Tubulin alpha chain (VIT_03s0088g00380) in Vitis vinifera

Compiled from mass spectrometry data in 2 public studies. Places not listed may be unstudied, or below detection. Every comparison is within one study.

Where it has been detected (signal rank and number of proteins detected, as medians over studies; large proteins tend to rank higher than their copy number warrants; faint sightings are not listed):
• young leaf (Vitis vinifera with Grapevine red blotch virus)  no. 1600 of 2400 (1 study)

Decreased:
• veraison vs pre-veraison [berry mesocarp of Niagara Rosada grapevine]: 3.3x (n=3)
• post-veraison vs pre-veraison [berry mesocarp of Niagara Rosada grapevine]: 5x (n=3)